Homo sapiens MID1 E3 ubiquitin-protein ligase Midline-1 (entries 1 to 170 of 340)

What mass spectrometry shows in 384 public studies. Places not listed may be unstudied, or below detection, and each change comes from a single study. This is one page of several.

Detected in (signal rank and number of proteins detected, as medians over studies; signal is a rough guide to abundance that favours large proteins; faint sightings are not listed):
• A549-hACE2 cells (Homo sapiens with Severe acute respiratory syndrome coronavirus 2)  no. 600 of 6700 (1 study)
• A549-hACE2 cells  no. 620 of 6700 (1 study)
• SaOS-2 cells  no. 790 of 7000 (1 study)
• SNU-423 cells  no. 960 of 6600 (1 study)
• A549 cells (Homo sapiens with Simian adenovirus Y25 with Severe acute respiratory syndrome coronavirus 2)  no. 1000 of 6400 (1 study)
• telencephalic organoids  no. 980 of 5900 (1 study)
• colon cancer cells  no. 1000 of 6100 (1 study)
• A549 cells (Homo sapiens with Influenza A virus)  no. 1200 of 7100 (4 studies, 970 to 2700)
• A549-ACE2 cells (Homo sapiens with Severe acute respiratory syndrome-related coronavirus)  no. 1100 of 5700 (1 study)
• A549-ACE2 cells  no. 1100 of 5700 (3 studies, 1100 to 2900)
• ovarian clear cell carcinoma cells  no. 1200 of 6100 (1 study)
• iPSC-derived neuronal cells  no. 1400 of 7600 (1 study)
• A549-ACE2 cells (Homo sapiens with Severe acute respiratory syndrome coronavirus 2)  no. 1200 of 5700 (3 studies, 1100 to 2800)
• K029A cells  no. 1300 of 6600 (1 study)
• A549 cells  no. 1400 of 6300 (28 studies, middle half 1100 to 2000)
• double-positive cells  no. 1400 of 5800 (1 study)
• MNT-1 cells  no. 1400 of 5800 (2 studies, 840 to 2000)
• SK-MEL-28 cells  no. 2000 of 11000 (1 study)
• 1BR3-hTERT cells  no. 1700 of 7400 (1 study)
• HEK293T cells (Homo sapiens with Severe acute respiratory syndrome coronavirus 2)  no. 1400 of 5200 (1 study)
• A549 cells (Homo sapiens with Influenza B virus)  no. 1500 of 5300 (1 study)
• HCCLM3 cells  no. 1600 of 5800 (1 study)
• SK-MEL-147 cells  no. 1900 of 8000 (1 study)
• neurons  no. 1600 of 5800 (1 study)
• A549 cells (Homo sapiens with Severe acute respiratory syndrome coronavirus 2)  no. 1400 of 4100 (4 studies, 980 to 1500)
• intrahepatic cholangiocarcinoma cell lines  no. 1100 of 2700 (1 study)
• 92-1 cells  no. 1200 of 2900 (1 study)
• NT2-D1 cells  no. 1600 of 4800 (1 study)
• osteosarcoma cells  no. 1900 of 7100 (1 study)
• BT-549 cells  no. 2000 of 7000 (3 studies, 730 to 3600)
• iPSC-derived neural cells  no. 2200 of 8300 (1 study)
• Calu-3 cells (Homo sapiens with Severe acute respiratory syndrome coronavirus 2)  no. 2100 of 7400 (3 studies, 2000 to 4100)
• brain organoids (Homo sapiens with Oropouche virus)  no. 1800 of 5200 (1 study)
• cardiac microtissue  no. 1400 of 3300 (1 study)
• cerebral organoids  no. 2000 of 6500 (6 studies, 910 to 3600)
• NCI-H1568 cells  no. 2200 of 7200 (1 study)
• BT-20 cells  no. 2300 of 8100 (1 study)
• iPSC-derived astrocytes (Homo sapiens with JC polyomavirus)  no. 2200 of 7600 (1 study)
• OV81.2 cells  no. 2200 of 7200 (1 study)
• SK-MEL-2 cells  no. 2200 of 6600 (1 study)
• SW620 cells  no. 2200 of 6800 (3 studies, 1300 to 2800)
• UPMD2 cells  no. 1500 of 3200 (1 study)
• OMM2.5 cells  no. 1600 of 3400 (1 study)
• Hep3B2.1-7 cells  no. 2200 of 6600 (1 study)
• ARPE-19 cells  no. 2300 of 6600 (2 studies, 2300 to 2400)
• BLM cells  no. 2500 of 7700 (1 study)
• head and neck squamous cell carcinoma tumor  no. 2800 of 9200 (1 study)
• A549 cells (Homo sapiens with Human adenovirus C serotype 5)  no. 2200 of 5600 (1 study)
• GAMG cells  no. 2400 of 7000 (2 studies, 2400 to 2500)
• NCI-H2030 cells  no. 2200 of 5600 (2 studies, 2000 to 2400)
• HEK293T cells  no. 2200 of 5600 (32 studies, middle half 1900 to 2900)
• hTERT RPE-1 cells  no. 2600 of 7800 (2 studies, 2500 to 2700)
• HPNE cells  no. 2100 of 4900 (1 study)
• urothelial tumoroids  no. 1900 of 3800 (1 study)
• TIG-3 cells  no. 2500 of 6700 (1 study)
• Expi293F cells  no. 1800 of 3400 (1 study)
• glioblastoma stem cells  no. 1900 of 3400 (1 study)
• MDA-MB-468 cells  no. 3400 of 11000 (1 study)
• coronary artery smooth muscle cells  no. 2100 of 4000 (1 study)
• osteoblasts  no. 2800 of 7100 (1 study)
• Huh7 xenograft tumor (Homo sapiens with Mus musculus)  no. 2200 of 4400 (1 study)
• foreskin fibroblasts  no. 2900 of 7200 (1 study)
• CHLA-266 cells  no. 1800 of 2700 (1 study)
• mesangial cells  no. 2800 of 6800 (1 study)
• A-498 cells  no. 2900 of 7400 (1 study)
• midbrain organoids  no. 2700 of 6300 (1 study)
• U251 cells  no. 2500 of 5400 (3 studies, 2300 to 4900)
• HFE145 cells  no. 1700 of 2400 (1 study)
• skeletal muscle myotubes  no. 2000 of 3400 (2 studies)
• urothelial cells  no. 3000 of 7500 (1 study)
• glioma stem cells  no. 2900 of 7000 (3 studies, 2100 to 4800)
• cardiac organoids  no. 2500 of 5100 (2 studies, 2400 to 2500)
• A375 cells  no. 2900 of 7100 (6 studies, 520 to 5500)
• iPSC-derived cardiomyocytes  no. 2700 of 6300 (4 studies, 1900 to 4600)
• Caco-2 cells  no. 2900 of 6800 (3 studies, 2500 to 4000)
• induced pluripotent stem cells  no. 3100 of 7800 (11 studies, middle half 2800 to 3300)
• SW1990 cells  no. 2900 of 7000 (1 study)
• melanoma cells  no. 3000 of 7400 (1 study)
• MelJuSo cells  no. 2900 of 6700 (1 study)
• MEL202 R625G-DEG cells  no. 3100 of 7900 (1 study)
• WM239A cells  no. 3000 of 7200 (1 study)
• pluripotent stem cell-derived neurons  no. 2300 of 4100 (1 study)
• urothelial cells (Homo sapiens with BK polyomavirus)  no. 3100 of 7500 (1 study)
• valve interstitial cells  no. 3100 of 7600 (1 study)
• NCI-H1975 cells  no. 3200 of 7900 (1 study)
• Panc 10.05 cells  no. 2700 of 5500 (1 study)
• embryonic stem cells  no. 3100 of 7200 (5 studies, 2500 to 4500)
• U-87 MG cells  no. 3100 of 7400 (3 studies, 1700 to 3400)
• HCT116 cells  no. 3000 of 6700 (17 studies, middle half 2600 to 3700)
• induced neurons  no. 3500 of 8700 (2 studies, 2900 to 4100)
• HCT-15 cells  no. 2700 of 5400 (1 study)
• HEK293 cells  no. 3200 of 7200 (22 studies, middle half 2400 to 4100)
• bone marrow stromal stem cells  no. 2300 of 3700 (1 study)
• right atrium  no. 2700 of 5200 (2 studies, 2500 to 3000)
• bone marrow mesenchymal stem cells  no. 2800 of 5500 (2 studies, 2300 to 3300)
• iPSC-derived cardiac cells  no. 3100 of 6800 (1 study)
• glioblastoma cells  no. 3200 of 7200 (3 studies, 2900 to 4300)
• cortical organoids  no. 2800 of 5400 (2 studies, 2000 to 3600)
• Calu-3 cells  no. 3300 of 7400 (2 studies, 2000 to 4500)
• low-grade serous ovarian carcinoma cell lines  no. 2800 of 5500 (1 study)
• placenta barrier model  no. 3200 of 7000 (1 study)
• embryoid bodies  no. 3300 of 7200 (1 study)
• 1321N1 cells  no. 4000 of 11000 (1 study)
• HaCaT cells (Homo sapiens with Human alphaherpesvirus 1)  no. 2900 of 5800 (1 study)
• NCI-H292 cells  no. 3000 of 6000 (1 study)
• mesenchymal stem cells  no. 3400 of 7500 (1 study)
• MDA-MB-231 cells  no. 3100 of 6400 (15 studies, middle half 2700 to 3700)
• luminal progenitor cells  no. 3000 of 5800 (1 study)
• dental pulp stem cells  no. 2600 of 4400 (1 study)
• skin fibroblasts  no. 3000 of 5700 (3 studies, 1400 to 3100)
• LM3 cells  no. 2900 of 5300 (1 study)
• SK-N-BE(2)-C cells  no. 2700 of 4700 (1 study)
• Flp-In T-REx 293 cells  no. 3700 of 8300 (1 study)
• HaCaT cells  no. 3700 of 8400 (3 studies, 2900 to 5800)
• thoracic aorta  no. 3300 of 6800 (1 study)
• KYSE-270 cells  no. 3700 of 8300 (1 study)
• gingival fibroblasts (Homo sapiens with Human alphaherpesvirus 1)  no. 2900 of 5200 (1 study)
• RPE1 cells  no. 2900 of 5100 (2 studies, 2700 to 3100)
• SK-HEP-1 cells  no. 2500 of 3600 (1 study)
• giant cell tumor of bone cells  no. 3400 of 7000 (1 study)
• NCI-H929 cells  no. 3800 of 8500 (1 study)
• HPAC cells  no. 3200 of 6100 (1 study)
• left atrium  no. 3000 of 5300 (1 study)
• limbal epithelial stem cells  no. 2700 of 4100 (1 study)
• medulloblastoma  no. 3800 of 8200 (1 study)
• meibomian gland carcinoma cells  no. 2600 of 3800 (1 study)
• KURAMOCHI cells  no. 3000 of 5100 (1 study)
• medulloblastoma tumor  no. 3800 of 8300 (1 study)
• cancer cell lines  no. 3400 of 6600 (1 study)
• keratinocytes  no. 2700 of 4000 (2 studies, 2600 to 2800)
• dermal fibroblasts  no. 3300 of 6200 (4 studies, 3000 to 4600)
• LS180 cells  no. 4400 of 11000 (1 study)
• neural stem cells  no. 3900 of 8400 (2 studies, 3200 to 4700)
• dermal lymphatic endothelial cells  no. 2900 of 4600 (1 study)
• iPSC-derived dopaminergic neurons  no. 4000 of 8800 (1 study)
• bone marrow mesenchymal stromal cells  no. 3300 of 5800 (1 study)
• SW480 cells  no. 3700 of 7400 (6 studies, 2200 to 4500)
• NCI-H660 cells  no. 4200 of 9500 (1 study)
• HT-29 cells  no. 3800 of 7500 (1 study)
• neural progenitor cells  no. 3700 of 7300 (3 studies, 1500 to 4300)
• left ventricle  no. 3300 of 5600 (2 studies, 3200 to 3400)
• Huh7 cells  no. 3800 of 7600 (7 studies, 2200 to 5100)
• Caco-2 cells (Homo sapiens with Severe acute respiratory syndrome coronavirus 2)  no. 3200 of 5200 (3 studies, 3200 to 4000)
• colon organoids  no. 3800 of 7500 (1 study)
• MD55A3 cells  no. 3900 of 7700 (1 study)
• IMR-90 cells  no. 3900 of 7500 (1 study)
• SK-N-SH cells (Homo sapiens with Severe acute respiratory syndrome coronavirus 2)  no. 3000 of 4600 (1 study)
• VCaP cells  no. 3600 of 6300 (2 studies, 3300 to 3800)
• A431 cells  no. 4000 of 7900 (1 study)
• synovial fibroblasts  no. 3500 of 6000 (1 study)
• 293T cells (Homo sapiens with Severe acute respiratory syndrome coronavirus 2)  no. 3900 of 7600 (1 study)
• MRC-5 cells  no. 3500 of 5900 (1 study)
• LM2 cells  no. 3900 of 7400 (1 study)
• 293T cells  no. 3900 of 7600 (1 study)
• cultured adipocytes  no. 3500 of 6000 (1 study)
• cultured breast cell line  no. 3800 of 6900 (1 study)
• kidney  no. 3100 of 4500 (1 study)
• HT-1080 cells  no. 4200 of 8200 (3 studies, 3400 to 4300)
• MRC-5 cells (Homo sapiens with Simian adenovirus Y25 with Severe acute respiratory syndrome coronavirus 2)  no. 3500 of 5900 (1 study)
• SCC13 cells  no. 3000 of 4400 (1 study)
• PEO1 cells  no. 3700 of 6300 (1 study)
• prostate cancer organoids  no. 3900 of 7100 (1 study)
• iPSC-derived myoblasts  no. 3500 of 5700 (1 study)
• T-REx-293 cells  no. 3900 of 7100 (2 studies, 2900 to 5000)
• lentoid bodies  no. 4400 of 8700 (1 study)
• HFFF-TERT fibroblasts (Homo sapiens with human cytomegalovirus)  no. 3600 of 5800 (1 study)
• astrocytes (Homo sapiens with Severe acute respiratory syndrome coronavirus 2)  no. 3500 of 5600 (1 study)
• SNU-C5 cells (Homo sapiens with Escherichia coli)  no. 4500 of 9100 (1 study)
• HFFF-TERT fibroblasts (Homo sapiens with Human betaherpesvirus 5)  no. 4000 of 7000 (2 studies, 3800 to 4200)
• renal proximal tubular epithelial cells  no. 4200 of 7500 (1 study)